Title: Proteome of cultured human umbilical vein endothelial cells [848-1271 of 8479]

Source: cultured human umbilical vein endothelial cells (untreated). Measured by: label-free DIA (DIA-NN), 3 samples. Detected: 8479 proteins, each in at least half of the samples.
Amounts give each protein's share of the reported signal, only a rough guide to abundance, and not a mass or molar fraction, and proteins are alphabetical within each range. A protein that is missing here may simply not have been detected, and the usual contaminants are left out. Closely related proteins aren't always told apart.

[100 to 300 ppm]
* Alanine--tRNA ligase, cytoplasmic (AARS1)
* Iron-sulfur clusters transporter ABCB7, mitochondrial (ABCB7)
* ATP-binding cassette sub-family E member 1 (ABCE1)
* ATP-binding cassette sub-family F member 1 (ABCF1)
* Medium-chain specific acyl-CoA dehydrogenase, mitochondrial (ACADM)
* Very long-chain specific acyl-CoA dehydrogenase, mitochondrial (ACADVL)
* Acetyl-CoA acetyltransferase, mitochondrial (ACAT1)
* Apoptotic chromatin condensation inducer in the nucleus (ACIN1)
* Cytoplasmic aconitate hydratase (ACO1)
* Acyl-coenzyme A thioesterase 9, mitochondrial (ACOT9)
* Gamma-adducin (ADD3)
* Activator of 90 kDa heat shock protein ATPase homolog 1 (AHSA1)
* Aflatoxin B1 aldehyde reductase member 2 (AKR7A2)
* Delta-1-pyrroline-5-carboxylate synthase (ALDH18A1)
* Methylmalonate-semialdehyde/malonate-semialdehyde dehydrogenase [acylating], mitochondrial (ALDH6A1)
* Alpha-aminoadipic semialdehyde dehydrogenase (ALDH7A1)
* 4-trimethylaminobutyraldehyde dehydrogenase (ALDH9A1)
* Annexin A11 (ANXA11)
* Annexin A4 (ANXA4)
* Annexin A7 (ANXA7)
* AP-1 complex subunit beta-1 (AP1B1)
* AP-2 complex subunit alpha-2 (AP2A2)
* AP-3 complex subunit sigma-1 (AP3S1)
* ADP-ribosylation factor 6 (ARF6)
* ADP-ribosylation factor-like protein 3 (ARL3)
* Aryl hydrocarbon receptor nuclear translocator (ARNT)
* Beta-arrestin-1 (ARRB1)
* Asparagine synthetase [glutamine-hydrolyzing] (ASNS)
* Bifunctional purine biosynthesis protein ATIC (ATIC)
* Atlastin-3 (ATL3)
* Copper transport protein ATOX1 (ATOX1)
* Sodium/potassium-transporting ATPase subunit beta-3 (ATP1B3)
* ATP synthase subunit epsilon-like protein, mitochondrial (ATP5F1EP2)
* ATP synthase F(0) complex subunit k, mitochondrial (ATP5MK)
* V-type proton ATPase catalytic subunit A (ATP6V1A)
* V-type proton ATPase subunit B, kidney isoform (ATP6V1B1/ATP6V1B2)
* V-type proton ATPase subunit B, brain isoform (ATP6V1B2)
* Branched-chain-amino-acid aminotransferase, cytosolic (BCAT1)
* Biliverdin reductase A (BLVRA)
* Bone morphogenetic protein receptor type-2 (BMPR2)
* Transcription factor BTF3 homolog 4 (BTF3L4)
* Mitotic checkpoint protein BUB3 (BUB3)
* eIF5-mimic protein 1 (BZW2)
* Complement C1q tumor necrosis factor-related protein 5 (C1QTNF5)
* Calcyclin-binding protein (CACYBP)
* Multifunctional protein CAD (CAD)
* Caprin-1 (CAPRIN1)
* Histone-arginine methyltransferase CARM1 (CARM1)
* Cysteine--tRNA ligase, cytoplasmic (CARS1)
* Calpastatin (CAST)
* Chromobox protein homolog 1 (CBX1)
* Chromobox protein homolog 3 (CBX3)
* CD109 antigen (CD109)
* CD151 antigen (CD151)
* Complement decay-accelerating factor (CD55)
* CUGBP Elav-like family member 1 (CELF1)
* Charged multivesicular body protein 2a (CHMP2A)
* Clathrin light chain B (CLTB)
* Clusterin (CLU)
* Protein canopy homolog 2 (CNPY2)
* Collagen alpha-1(I) chain (COL1A1)
* Collagen alpha-1(IV) chain (COL4A1)
* Coatomer subunit epsilon (COPE)
* Coatomer subunit gamma-1 (COPG1)
* Cytochrome c oxidase subunit 5A, mitochondrial (COX5A)
* Cytochrome c oxidase subunit 6B1 (COX6B1)
* Copine-1 (CPNE1)
* Serine/threonine-protein phosphatase CPPED1 (CPPED1)
* Adapter molecule crk (CRK)
* Quinone oxidoreductase (CRYZ)
* Cold shock domain-containing protein E1 (CSDE1)
* Tyrosine-protein kinase CSK (CSK)
* Casein kinase II subunit beta (CSNK2B)
* Protein CUSTOS (CUSTOS)
* Cytochrome c1, heme protein, mitochondrial (CYC1)
* Cytoplasmic FMR1-interacting protein 1 (CYFIP1)
* Drebrin-like protein (DBNL)
* Dynactin subunit 1 (DCTN1)
* Dynactin subunit 3 (DCTN3)
* Probable ATP-dependent RNA helicase DDX23 (DDX23)
* ATP-dependent RNA helicase DDX42 (DDX42)
* 2,4-dienoyl-CoA reductase [(3E)-enoyl-CoA-producing], mitochondrial (DECR1)
* Protein DEK (DEK)
* Density-regulated protein (DENR)
* Dihydrolipoyl dehydrogenase, mitochondrial (DLD)
* DnaJ homolog subfamily B member 11 (DNAJB11)
* DnaJ homolog subfamily C member 10 (DNAJC10)
* DnaJ homolog subfamily C member 3 (DNAJC3)
* DnaJ homolog subfamily C member 8 (DNAJC8)
* Dynamin-1-like protein (DNM1L)
* Dynamin-2 (DNM2)
* Dedicator of cytokinesis protein 9 (DOCK9)
* Cytoplasmic dynein 1 intermediate chain 2 (DYNC1I2)
* Cytoplasmic dynein 1 light intermediate chain 2 (DYNC1LI2)
* Dynein light chain 1, cytoplasmic (DYNLL1)
* Dynein light chain roadblock-type 1 (DYNLRB1)
* Dysferlin (DYSF)
* Delta(3,5)-Delta(2,4)-dienoyl-CoA isomerase, mitochondrial (ECH1)
* Enoyl-CoA hydratase, mitochondrial (ECHS1)
* Proteasome adapter and scaffold protein ECM29 (ECPAS)
* Enhancer of mRNA-decapping protein 3 (EDC3)
* Eukaryotic translation elongation factor 1 epsilon-1 (EEF1E1)
* 116 kDa U5 small nuclear ribonucleoprotein component (EFTUD2)
* EH domain-containing protein 1 (EHD1)
* Eukaryotic translation initiation factor 3 subunit B (EIF3B)
* Eukaryotic translation initiation factor 3 subunit G (EIF3G)
* Eukaryotic translation initiation factor 3 subunit L (EIF3L)
* Eukaryotic initiation factor 4A-II (EIF4A2)
* Eukaryotic translation initiation factor 4E (EIF4E)
* Eukaryotic translation initiation factor 4 gamma 1 (EIF4G1)
* Eukaryotic translation initiation factor 4 gamma 2 (EIF4G2)
* Eukaryotic translation initiation factor 5 (EIF5)
* Engulfment and cell motility protein 1 (ELMO1)
* Elongin-C (ELOC)
* Band 4.1-like protein 3 (EPB41L3)
* Endoplasmic reticulum aminopeptidase 1 (ERAP1)
* Endothelial cell-selective adhesion molecule (ESAM)
* Extended synaptotagmin-1 (ESYT1)
* Electron transfer flavoprotein subunit beta (ETFB)
* Persulfide dioxygenase ETHE1, mitochondrial (ETHE1)
* Exocyst complex component 4 (EXOC4)
* Oxaloacetate tautomerase FAHD1, mitochondrial (FAHD1)
* Phenylalanine--tRNA ligase alpha subunit (FARSA)
* Phenylalanine--tRNA ligase beta subunit (FARSB)
* Fibulin-1 (FBLN1)
* NADPH:adrenodoxin oxidoreductase, mitochondrial (FDXR)
* Flap endonuclease 1 (FEN1)
* Fumarate hydratase, mitochondrial (FH)
* Mitochondrial fission 1 protein (FIS1)
* Peptidyl-prolyl cis-trans isomerase FKBP3 (FKBP3)
* Peptidyl-prolyl cis-trans isomerase FKBP4 (FKBP4)
* Peptidyl-prolyl cis-trans isomerase FKBP9 (FKBP9)
* Flotillin-1 (FLOT1)
* Flotillin-2 (FLOT2)
* Far upstream element-binding protein 3 (FUBP3)
* RNA-binding protein FXR1 (FXR1)
* Galactokinase (GALK1)
* H/ACA ribonucleoprotein complex subunit 1 (GAR1)
* Trifunctional purine biosynthetic protein adenosine-3 (GART)
* Lysosomal acid glucosylceramidase (GBA1)
* 1,4-alpha-glucan-branching enzyme (GBE1)
* Rab GDP dissociation inhibitor alpha (GDI1)
* GTPase IMAP family member 7 (GIMAP7)
* GTPase IMAP family member 8 (GIMAP8)
* GMP synthase [glutamine-hydrolyzing] (GMPS)
* Guanine nucleotide-binding protein subunit alpha-11 (GNA11)
* Guanine nucleotide-binding protein G(q) subunit alpha (GNAQ)
* Guanine nucleotide-binding protein-like 1 (GNL1)
* Glucosamine-6-phosphate deaminase 1 (GNPDA1)
* Phospholipid hydroperoxide glutathione peroxidase GPX4 (GPX4)
* Probable glutathione peroxidase 8 (GPX8)
* Glyoxylate reductase/hydroxypyruvate reductase (GRHPR)
* Progranulin (GRN)
* Glutathione synthetase (GSS)
* Histidine--tRNA ligase, cytoplasmic (HARS1)
* Host cell factor 1 (HCFC1)
* Hematopoietic lineage cell-specific protein (HCLS1)
* Histone deacetylase 2 (HDAC2)
* Heme-binding protein 2 (HEBP2)
* Heme oxygenase 1 (HMOX1)
* Heme oxygenase 2 (HMOX2)
* Heterogeneous nuclear ribonucleoprotein U-like protein 1 (HNRNPUL1)
* Hypoxanthine-guanine phosphoribosyltransferase (HPRT1)
* Peroxisomal multifunctional enzyme type 2 (HSD17B4)
* E3 ubiquitin-protein ligase HUWE1 (HUWE1)
* Immediate early response 3-interacting protein 1 (IER3IP1)
* Insulin-like growth factor 2 mRNA-binding protein 1 (IGF2BP1)
* Insulin-like growth factor 2 mRNA-binding protein 2 (IGF2BP2)
* Inhibitor of nuclear factor kappa-B kinase-interacting protein (IKBIP)
* Scaffold protein ILK (ILK)
* MICOS complex subunit MIC60 (IMMT)
* Importin-4 (IPO4)
* Importin-7 (IPO7)
* Importin-9 (IPO9)
* Immunity-related GTPase family Q protein (IRGQ)
* Inositol-3-phosphate synthase 1 (ISYNA1)
* Integrin alpha-V (ITGAV)
* Jupiter microtubule associated homolog 1 (JPT1)
* Junction plakoglobin (JUP)
* Lysine--tRNA ligase (KARS1)
* Kinesin-like protein KIF2A (KIF2A)
* Kinesin-1 heavy chain (KIF5B)
* Importin subunit alpha-1 (KPNA2)
* Importin subunit alpha-4 (KPNA3)
* Importin subunit alpha-7 (KPNA6)
* Keratin, type I cytoskeletal 18 (KRT18)
* Laminin subunit alpha-4 (LAMA4)
* La-related protein 1 (LARP1)
* Delta(14)-sterol reductase LBR (LBR)
* Protein ERGIC-53 (LMAN1)
* Lipoma-preferred partner (LPP)
* Leucine-rich repeat-containing protein 47 (LRRC47)
* U6 snRNA-associated Sm-like protein LSm6 (LSM6)
* U6 snRNA-associated Sm-like protein LSm7 (LSM7)
* Latent-transforming growth factor beta-binding protein 1 (LTBP1)
* Putative RNA-binding protein Luc7-like 2 (LUC7L2)
* Melanoma-associated antigen D2 (MAGED2)
* Mesencephalic astrocyte-derived neurotrophic factor (MANF)
* Microtubule-associated protein 1B (MAP1B)
* Microtubule-associated protein 1 light chain 3 alpha (MAP1LC3A)
* Microtubule-associated protein 1S (MAP1S)
* Dual specificity mitogen-activated protein kinase kinase 1 (MAP2K1)
* Microtubule-associated protein RP/EB family member 1 (MAPRE1)
* Methionine adenosyltransferase 2 subunit beta (MAT2B)
* Malignant T-cell-amplified sequence 1 (MCTS1)
* Midkine (MDK)
* Glutathione S-transferase 3, mitochondrial (MGST3)
* Matrix metalloproteinase-14 (MMP14)
* Mannose-P-dolichol utilization defect 1 protein (MPDU1)
* ATP synthase F(0) complex subunit a (MT-ATP6)
* Metallothionein-2 (MT2A/MT1E/MT1X)
* Mitochondrial carrier homolog 2 (MTCH2)
* Protein LYRIC (MTDH)
* Myeloid-derived growth factor (MYDGF)
* Nucleus accumbens-associated protein 1 (NACC1)
* NEDD8-activating enzyme E1 regulatory subunit (NAE1)
* Alpha-soluble NSF attachment protein (NAPA)
* Nuclear autoantigenic sperm protein (NASP)
* Nck-associated protein 1 (NCKAP1)
* NADH dehydrogenase [ubiquinone] 1 alpha subcomplex subunit 10, mitochondrial (NDUFA10)
* Cytochrome c oxidase subunit NDUFA4 (NDUFA4)
* NADH dehydrogenase [ubiquinone] 1 alpha subcomplex subunit 8 (NDUFA8)
* NADH dehydrogenase [ubiquinone] 1 beta subcomplex subunit 10 (NDUFB10)
* NADH dehydrogenase [ubiquinone] iron-sulfur protein 3, mitochondrial (NDUFS3)
* NADH dehydrogenase [ubiquinone] flavoprotein 2, mitochondrial (NDUFV2)
* Adaptin ear-binding coat-associated protein 2 (NECAP2)
* H/ACA ribonucleoprotein complex subunit 2 (NHP2)
* Protein NipSnap homolog 1 (NIPSNAP1)
* NAD(P) transhydrogenase, mitochondrial (NNT)
* Puromycin-sensitive aminopeptidase-like protein (NPEPPSL1/NPEPPS)
* GTPase NRas (NRAS/HRAS/KRAS)
* Neuropilin-1 (NRP1)
* Sterol-4-alpha-carboxylate 3-dehydrogenase, decarboxylating (NSDHL)
* Vesicle-fusing ATPase (NSF)
* NSFL1 cofactor p47 (NSFL1C)
* Nucleobindin-1 (NUCB1)
* Nuclear migration protein nudC (NUDC)
* NudC domain-containing protein 1 (NUDCD1)
* Diphosphoinositol polyphosphate phosphohydrolase 2 (NUDT4)
* ADP-sugar pyrophosphatase (NUDT5)
* Oligosaccharyltransferase complex subunit OSTC (OSTC)
* Serine/threonine-protein kinase OSR1 (OXSR1)
* Prolyl 3-hydroxylase 1 (P3H1)
* Polyadenylate-binding protein 4 (PABPC4)
* Polyadenylate-binding protein 2 (PABPN1)
* Paralemmin-1 (PALM)
* PALM2-AKAP2 fusion protein (PALM2AKAP2)
* Pterin-4-alpha-carbinolamine dehydratase (PCBD1)
* Protein-L-isoaspartate(D-aspartate) O-methyltransferase (PCMT1)
* Prenylcysteine oxidase 1 (PCYOX1)
* Programmed cell death protein 4 (PDCD4)
* Programmed cell death protein 5 (PDCD5)
* Programmed cell death protein 6 (PDCD6)
* Pyruvate dehydrogenase E1 component subunit alpha, somatic form, mitochondrial (PDHA1)
* Pyruvate dehydrogenase E1 component subunit beta, mitochondrial (PDHB)
* Protein disulfide-isomerase A5 (PDIA5)
* [Pyruvate dehydrogenase (acetyl-transferring)] kinase isozyme 3, mitochondrial (PDK3)
* PDZ and LIM domain protein 4 (PDLIM4)
* Phosphoribosylformylglycinamidine synthase (PFAS)
* Prefoldin subunit 1 (PFDN1)
* Prefoldin subunit 2 (PFDN2)
* Profilin-2 (PFN2)
* Phosphoacetylglucosamine mutase (PGM3)
* Membrane-associated progesterone receptor component 2 (PGRMC2)
* 14 kDa phosphohistidine phosphatase (PHPT1)
* Pirin (PIR)
* Phosphatidylinositol transfer protein alpha isoform (PITPNA)
* Procollagen-lysine,2-oxoglutarate 5-dioxygenase 2 (PLOD2)
* Multifunctional procollagen lysine hydroxylase and glycosyltransferase LH3 (PLOD3)
* Pyridoxal phosphate homeostasis protein (PLPBP)
* Phosphomannomutase 2 (PMM2)
* Pinin (PNN)
* Podocalyxin (PODXL)
* DNA-directed RNA polymerase II subunit RPB2 (POLR2B)
* Protein phosphatase 1F (PPM1F)
* Protein phosphatase 1G (PPM1G)
* Phostensin (PPP1R18)
* Protein phosphatase 1 regulatory subunit 7 (PPP1R7)
* Serine/threonine-protein phosphatase 2A 55 kDa regulatory subunit B alpha isoform (PPP2R2A)
* Polyglutamine-binding protein 1 (PQBP1)
* PRA1 family protein 2 (PRAF2)
* Prolyl endopeptidase (PREP)
* cAMP-dependent protein kinase catalytic subunit alpha (PRKACA/PRKACB)
* cAMP-dependent protein kinase type I-alpha regulatory subunit (PRKAR1A)
* cAMP-dependent protein kinase type II-alpha regulatory subunit (PRKAR2A)
* Protein arginine N-methyltransferase 5 (PRMT5)
* Pre-mRNA-processing-splicing factor 8 (PRPF8)
* Ribose-phosphate pyrophosphokinase 2 (PRPS2/PRPS1)
* Serine protease 23 (PRSS23)
* Proteasome subunit alpha type-2 (PSMA2)
* Proteasome subunit alpha type-4 (PSMA4)
* Proteasome subunit beta type-5 (PSMB5)
* Proteasome subunit beta type-7 (PSMB7)
* 26S proteasome non-ATPase regulatory subunit 11 (PSMD11)
* 26S proteasome non-ATPase regulatory subunit 14 (PSMD14)
* 26S proteasome non-ATPase regulatory subunit 3 (PSMD3)
* 26S proteasome non-ATPase regulatory subunit 4 (PSMD4)
* 26S proteasome non-ATPase regulatory subunit 5 (PSMD5)
* 26S proteasome non-ATPase regulatory subunit 7 (PSMD7)
* Proteasome activator complex subunit 2 (PSME2)
* Proteasome activator complex subunit 3 (PSME3)
* Paraspeckle component 1 (PSPC1)
* Polypyrimidine tract-binding protein 2 (PTBP2)
* Prostaglandin reductase 1 (PTGR1)
* Prostaglandin G/H synthase 1 (PTGS1)
* Serine/threonine-protein phosphatase 2A activator (PTPA)
* Pituitary tumor-transforming gene 1 protein-interacting protein (PTTG1IP)
* Peroxidasin homolog (PXDN)
* Glycogen phosphorylase, brain form (PYGB)
* Glutamine--tRNA ligase (QARS1)
* KH domain-containing RNA-binding protein QKI (QKI)
* Ras-related protein Rab-11B (RAB11B)
* Ras-related protein Rab-13 (RAB13)
* Ras-related protein Rab-14 (RAB14)
* Ras-related protein Rab-2A (RAB2A/RAB2B)
* Ras-related C3 botulinum toxin substrate 2 (RAC2)
* Double-strand-break repair protein rad21 homolog (RAD21)
* Ras-related protein Ral-B (RALB)
* Ran GTPase-activating protein 1 (RANGAP1)
* Arginine--tRNA ligase, cytoplasmic (RARS1)
* Ras-interacting protein 1 (RASIP1)
* RNA-binding protein 39 (RBM39)
* Receptor expression-enhancing protein 5 (REEP5)
* Protein RER1 (RER1)
* Oligoribonuclease, mitochondrial (REXO2)
* Aminopeptidase B (RNPEP)
* RNA-binding protein RO60 (RO60)
* Large ribosomal subunit protein eL42 (RPL36A/RPL36AL)
* Large ribosomal subunit protein eL43 (RPL37A)
* RNA polymerase-associated protein RTF1 homolog (RTF1)
* SUMO-activating enzyme subunit 1 (SAE1)
* Scaffold attachment factor B1 (SAFB)
* Serine--tRNA ligase, cytoplasmic (SARS1)
* Ribosome maturation protein SBDS (SBDS)
* Saccharopine dehydrogenase-like oxidoreductase (SCCPDH)
* Succinate dehydrogenase [ubiquinone] iron-sulfur subunit, mitochondrial (SDHB)
* Protein transport protein Sec24C (SEC24C)
* Protein transport protein Sec24D (SEC24D)
* Protein transport protein Sec61 subunit alpha isoform 1 (SEC61A1)
* Selenoprotein F (SELENOF)
* Septin-9 (SEPTIN9)
* Splicing factor 1 (SF1)
* Sideroflexin-1 (SFXN1)
* Sideroflexin-3 (SFXN3)
* N-sulphoglucosamine sulphohydrolase (SGSH)
* Small glutamine-rich tetratricopeptide repeat-containing protein alpha (SGTA)
* Endophilin-A2 (SH3GL1)
* SH3 and PX domain-containing protein 2B (SH3PXD2B)
* Mitochondrial adenyl nucleotide antiporter SLC25A24 (SLC25A24)
* Choline transporter-like protein 2 (SLC44A2)
* Small acidic protein (SMAP)
* Spermine synthase (SMS)
* WD40 repeat-containing protein SMU1 (SMU1)
* Synaptosomal-associated protein 23 (SNAP23)
* Alpha-synuclein (SNCA)
* U1 small nuclear ribonucleoprotein A (SNRPA)
* U2 small nuclear ribonucleoprotein A' (SNRPA1)
* U1 small nuclear ribonucleoprotein C (SNRPC)
* Small nuclear ribonucleoprotein F (SNRPF)
* Sorting nexin-12 (SNX12)
* Superoxide dismutase [Mn], mitochondrial (SOD2)
* Signal peptidase complex subunit 3 (SPCS3)
* Serrate RNA effector molecule homolog (SRRT)
* Serine/arginine-rich splicing factor 10 (SRSF10)
* Serine/arginine-rich splicing factor 11 (SRSF11)
* Serine/arginine-rich splicing factor 2 (SRSF2)
* Serine/arginine-rich splicing factor 6 (SRSF6)
* Single-stranded DNA-binding protein, mitochondrial (SSBP1)
* Signal transducer and activator of transcription 1-alpha/beta (STAT1)
* Serine-threonine kinase receptor-associated protein (STRAP)
* Dolichyl-diphosphooligosaccharide--protein glycosyltransferase subunit STT3B (STT3B)
* Syntaxin-12 (STX12)
* Syntaxin-7 (STX7)
* Succinate--CoA ligase [ADP/GDP-forming] subunit alpha, mitochondrial (SUCLG1)
* SUN domain-containing protein 2 (SUN2)
* FACT complex subunit SPT16 (SUPT16H)
* Switch-associated protein 70 (SWAP70)
* Nesprin-2 (SYNE2)
* TAR DNA-binding protein 43 (TARDBP)
* Threonine--tRNA ligase 1, cytoplasmic (TARS1)
* Threonine--tRNA ligase 2, cytoplasmic (TARS3/TARS1)
* Tax1-binding protein 3 (TAX1BP3)
* Protein TFG (TFG)
* Thyroid hormone receptor-associated protein 3 (THRAP3)
* Fructose-2,6-bisphosphatase TIGAR (TIGAR)
* Tight junction protein 1 (TJP1)
* Transmembrane 9 superfamily member 3 (TM9SF3)
* Putative divalent cation/proton antiporter TMEM165 (TMEM165)
* Transmembrane protein 33 (TMEM33)
* Transmembrane protein 43 (TMEM43)
* DNA topoisomerase 1 (TOP1)
* Torsin-3A (TOR3A)
* Quinone oxidoreductase PIG3 (TP53I3)
* E3 ubiquitin/ISG15 ligase TRIM25 (TRIM25)
* tRNA (adenine(58)-N(1))-methyltransferase catalytic subunit TRMT61A (TRMT61A)
* Tubulin beta-2A chain (TUBB2A/TUBB2B)
* Thioredoxin reductase 1, cytoplasmic (TXNRD1)
* NEDD8-activating enzyme E1 catalytic subunit (UBA3)
* Ubiquitin-conjugating enzyme E2 D3 (UBE2D3/UBE2D2)
* Ubiquitin-conjugating enzyme E2 K (UBE2K)
* Ubiquitin-conjugating enzyme E2 variant 2 (UBE2V2)
* Ubiquitin-fold modifier-conjugating enzyme 1 (UFC1)
* Ubiquitin-fold modifier 1 (UFM1)
* UDP-glucose:glycoprotein glucosyltransferase 1 (UGGT1)
* Regulator of nonsense transcripts 1 (UPF1)
* Cytochrome b-c1 complex subunit 2, mitochondrial (UQCRC2)
* General vesicular transport factor p115 (USO1)
* Ubiquitin carboxyl-terminal hydrolase 14 (USP14)
* Valine--tRNA ligase (VARS1)
* Vasodilator-stimulated phosphoprotein (VASP)
* Prefoldin subunit 3 (VBP1)
* Vacuolar protein sorting-associated protein 29 (VPS29)
* Actin-binding protein WASF2 (WASF2)
* Methylosome protein WDR77 (WDR77)
* Exportin-1 (XPO1)
* 5'-3' exoribonuclease 1 (XRN1)
* Tyrosine--tRNA ligase, cytoplasmic (YARS1)
* Y-box-binding protein 3 (YBX3)
* Synaptobrevin homolog YKT6 (YKT6)
* 14-3-3 protein eta (YWHAH)
* BUB3-interacting and GLEBS motif-containing protein ZNF207 (ZNF207)
* Zinc finger protein 706 (ZNF706)
* Zinc finger Ran-binding domain-containing protein 2 (ZRANB2)
* Zinc finger ZZ-type and EF-hand domain-containing protein 1 (ZZEF1)